== Mus musculus Urod, Uroporphyrinogen decarboxylase (entries 1 to 153 of 306) ==

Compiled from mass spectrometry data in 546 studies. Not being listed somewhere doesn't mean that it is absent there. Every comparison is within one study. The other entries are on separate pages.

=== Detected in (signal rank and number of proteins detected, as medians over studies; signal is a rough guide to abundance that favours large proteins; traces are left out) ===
  reticulocytes; no. 160 of 2000 (1 study)
  femur; no. 410 of 6200 (1 study)
  bone marrow; no. 270 of 2600 (5 studies, 220 to 560)
  pelvis; no. 450 of 6100 (1 study)
  forearm bone; no. 510 of 6400 (1 study)
  ovary; no. 590 of 6900 (2 studies, 81 to 1100)
  calvaria; no. 690 of 4600 (1 study)
  mini-oocytes; no. 820 of 6000 (1 study)
  preCFU-E bone marrow progenitors; no. 720 of 4400 (1 study)
  adipose tissue; no. 1000 of 6500 (1 study)
  CGR8 cells; no. 1000 of 6000 (1 study)
  anterior presomitic mesoderm; no. 1200 of 7500 (1 study)
  C2C12 cells; no. 1100 of 6100 (2 studies, 980 to 1300)
  blood plasma; no. 710 of 2400 (1 study)
  somites; no. 1300 of 7500 (1 study)
  retinal progenitor cells; no. 1100 of 4700 (1 study)
  neocortex; no. 1100 of 5100 (1 study)
  embryonic cerebral cortex; no. 1200 of 6200 (2 studies, 880 to 1600)
  bone marrow inflammatory monocytes; no. 1300 of 6700 (1 study)
  preMegE bone marrow progenitors; no. 1100 of 4200 (1 study)
  pancreatic epithelial cells; no. 1200 of 5400 (1 study)
  posterior presomitic mesoderm; no. 1500 of 7400 (1 study)
  liver; no. 1200 of 4800 (87 studies, middle half 1000 to 1400)
  brown adipose tissue; no. 1200 of 4500 (10 studies, middle half 1100 to 1400)
  spleen; no. 1400 of 6300 (12 studies, middle half 550 to 1900)
  Hepa 1-6 cells; no. 1400 of 6100 (2 studies, 1000 to 1800)
  visceral adipose tissue; no. 1500 of 6300 (2 studies, 680 to 2300)
  primary myoblasts; no. 1500 of 6000 (1 study)
  cardiac outflow tract; no. 1500 of 6200 (1 study)
  activated CD4+ T cells; no. 1300 of 4600 (2 studies, 750 to 1800)
  IMG microglial cells; no. 1700 of 7700 (2 studies, 1000 to 2400)
  primary hepatocytes; no. 1400 of 4900 (2 studies, 910 to 1800)
  Ba/F3 cells; no. 1400 of 4900 (3 studies, 1100 to 1600)
  spermatocytes; no. 1700 of 7000 (1 study)
  neuroblastoma tumor; no. 1800 of 8200 (2 studies, 1100 to 2600)
  AML cells; no. 1500 of 5600 (1 study)
  blood progenitor cells; no. 1900 of 8300 (1 study)
  preosteoclasts; no. 1600 of 5600 (1 study)
  pancreas; no. 1800 of 7000 (3 studies, 1600 to 2600)
  embryonic stem cells; no. 1600 of 5000 (24 studies, middle half 1500 to 2100)
  head; no. 1700 of 5800 (1 study)
  iKras PDAC cells; no. 1600 of 5100 (1 study)
  astrocytes; no. 1800 of 6800 (2 studies, 1000 to 2700)
  Paneth cells; no. 1500 of 4600 (1 study)
  bone marrow pro/pre-B cells; no. 1400 of 4200 (1 study)
  Paneth cells (Mus musculus with Salmonella enterica); no. 1500 of 4600 (1 study)
  nucleus accumbens; no. 1700 of 5400 (1 study)
  gonadal adipose tissue; no. 1800 of 6400 (1 study)
  kidney; no. 1600 of 5200 (24 studies, middle half 1500 to 2200)
  thymus; no. 2000 of 7800 (3 studies, 1300 to 2000)
  gastruloids; no. 1600 of 5000 (1 study)
  brainstem; no. 1600 of 5000 (2 studies, 1500 to 1700)
  spermatogonia; no. 1800 of 5900 (2 studies, 1400 to 2200)
  naive CD4+ T cells; no. 1400 of 3800 (3 studies, 1400 to 1900)
  kidney (Mus musculus with Mouse kidney parvovirus); no. 1100 of 2100 (1 study)
  splenic red pulp macrophages; no. 1900 of 6400 (1 study)
  lung; no. 1900 of 6500 (12 studies, middle half 1600 to 2200)
  hematopoietic progenitor cells; no. 1900 of 6600 (1 study)
  dorsal root ganglion; no. 2200 of 8800 (2 studies, 2100 to 2300)
  cultured microglia; no. 2000 of 7000 (1 study)
  cortical cultures; no. 1600 of 4200 (1 study)
  sciatic nerve; no. 1800 of 5500 (6 studies, 800 to 2500)
  lymph node fibroblastic reticular cells; no. 1300 of 2800 (1 study)
  stomach; no. 2100 of 7700 (3 studies, 2100 to 2300)
  distal colon; no. 1900 of 6000 (1 study)
  embryo head; no. 2100 of 7400 (1 study)
  E0771 cells; no. 1900 of 6000 (1 study)
  Th2 cells; no. 2100 of 7200 (2 studies, 1900 to 2200)
  large intestine; no. 2100 of 7300 (1 study)
  right atrium; no. 1900 of 5500 (2 studies, 1200 to 2500)
  small intestine; no. 2100 of 6900 (1 study)
  full-grown oocytes; no. 1600 of 3800 (2 studies, 1000 to 2100)
  jejunum; no. 2100 of 6700 (2 studies, 1800 to 2400)
  spinal cord macrophages; no. 2300 of 8400 (1 study)
  MH22a cells; no. 2000 of 6300 (1 study)
  heart infarct border zone; no. 1400 of 2900 (1 study)
  Hoxb8-derived macrophages; no. 1800 of 5100 (2 studies, 1200 to 2500)
  pancreatic cancer organoids; no. 1800 of 5100 (1 study)
  subcutaneous white adipose tissue; no. 2000 of 6100 (3 studies, 2000 to 2300)
  intestinal organoids; no. 1800 of 4600 (3 studies, 1300 to 2200)
  BV-2 cells; no. 2000 of 6200 (3 studies, 1800 to 3400)
  cortical cultures (Mus musculus with Human alphaherpesvirus 1); no. 1700 of 4100 (1 study)
  lens; no. 1400 of 3100 (2 studies, 1300 to 1600)
  T-cell blasts; no. 1700 of 4100 (1 study)
  tail tendon; no. 1300 of 2300 (1 study)
  bEnd.3 cells; no. 1900 of 5300 (2 studies, 1900 to 2000)
  proximal colon; no. 2000 of 5900 (1 study)
  colon; no. 2100 of 6100 (6 studies, 1600 to 3600)
  epididymal white adipose tissue; no. 2000 of 5500 (4 studies, 1000 to 2900)
  osteoclasts; no. 1600 of 3400 (1 study)
  pluripotent stem cells; no. 2300 of 7000 (1 study)
  CD4+ T cells; no. 2300 of 7100 (7 studies, 1300 to 3900)
  testis; no. 2300 of 7200 (5 studies, 1700 to 3200)
  muscle stem cells; no. 2100 of 5900 (2 studies)
  forepaw; no. 1600 of 3500 (1 study)
  cytotoxic T cells; no. 2200 of 6600 (5 studies, 2200 to 2600)
  left atrium; no. 2000 of 5300 (2 studies, 1500 to 2500)
  RAW264.7 cells; no. 2000 of 5100 (4 studies, 73 to 3100)
  LM3 cells; no. 2100 of 5800 (1 study)
  peritoneal macrophages; no. 2300 of 6800 (1 study)
  subcutaneous adipose tissue; no. 2200 of 6200 (2 studies, 2100 to 2300)
  cardiac endothelial cells; no. 1300 of 2100 (1 study)
  calvarial osteoblasts; no. 2000 of 4800 (1 study)
  kidney glomerulus; no. 2600 of 8800 (1 study)
  embryonic fibroblasts; no. 2300 of 6400 (21 studies, middle half 2000 to 2500)
  heart; no. 1900 of 4600 (19 studies, middle half 1800 to 2400)
  peripheral nerve; no. 1500 of 2900 (1 study)
  activated B cells; no. 2500 of 7800 (2 studies, 1900 to 3100)
  neural progenitor cells; no. 2000 of 4600 (2 studies, 1600 to 2300)
  brain endothelial cells; no. 2000 of 4900 (4 studies, 1900 to 2300)
  lung fibroblasts; no. 2400 of 7100 (1 study)
  immortalized bone marrow-derived macrophages; no. 2100 of 5100 (3 studies, 1700 to 2800)
  ileum; no. 2300 of 6100 (1 study)
  bone marrow monocytes; no. 1900 of 4100 (1 study)
  activated splenocytes; no. 2100 of 5000 (1 study)
  neural retina; no. 2300 of 6200 (2 studies, 2200 to 2400)
  AML12 cells; no. 2200 of 5800 (2 studies, 1800 to 2700)
  glomerulus; no. 2300 of 6100 (3 studies, 1500 to 2500)
  N9 microglia; no. 2400 of 6300 (1 study)
  retina; no. 2000 of 4600 (8 studies, middle half 1600 to 2100)
  T cells; no. 2300 of 6100 (3 studies, 1900 to 2400)
  intestine; no. 2600 of 7600 (3 studies, 2600 to 3600)
  pancreatic cancer cells; no. 2500 of 7100 (1 study)
  reprogrammed hepatocytes; no. 1900 of 3800 (1 study)
  LLC cells; no. 2200 of 5500 (1 study)
  hippocampal neurons; no. 2600 of 7300 (2 studies, 2100 to 3000)
  midbrain; no. 2200 of 5100 (1 study)
  lung tumor; no. 2100 of 5000 (2 studies, 1400 to 2900)
  right ventricle; no. 2100 of 4900 (3 studies, 1800 to 2800)
  muscle satellite cells; no. 1600 of 2700 (1 study)
  aorta; no. 2000 of 4400 (3 studies, 1700 to 2400)
  CD8+ T cells; no. 2500 of 6700 (11 studies, middle half 2000 to 3300)
  skeletal muscle; no. 1900 of 3800 (7 studies, 1300 to 2700)
  hypothalamus; no. 2400 of 6200 (6 studies, 2200 to 3200)
  embryo; no. 2300 of 5400 (2 studies, 1400 to 3200)
  thoracic aorta; no. 2800 of 7900 (1 study)
  NIH-3T3 cells; no. 2200 of 4900 (7 studies, 130 to 3200)
  cerebral cortex; no. 2600 of 6500 (10 studies, middle half 2100 to 3000)
  liver endothelial cells; no. 2000 of 4100 (1 study)
  back skin; no. 1900 of 3600 (1 study)
  heart left ventricle; no. 2200 of 4600 (2 studies, 1600 to 2700)
  Hoxb8 progenitor cells; no. 2200 of 4800 (1 study)
  C2C12 myotubes; no. 2000 of 3800 (3 studies, 1600 to 2900)
  prostate; no. 1800 of 3100 (2 studies, 1600 to 2100)
  pancreatic islets; no. 2800 of 7200 (4 studies, 2100 to 2900)
  bone marrow neutrophils; no. 2000 of 3800 (2 studies, 1700 to 2300)
  B cells; no. 2700 of 6800 (2 studies, 2400 to 3000)
  immortalized macrophages; no. 1900 of 3400 (2 studies, 1300 to 2500)
  γδT17 cells; no. 2600 of 6100 (1 study)
  fetal liver HSPCs; no. 2000 of 3800 (1 study)
  mesangial cells; no. 2000 of 3500 (1 study)
  sperm; no. 2300 of 4600 (2 studies, 1600 to 3000)
  cecum; no. 2200 of 4200 (1 study)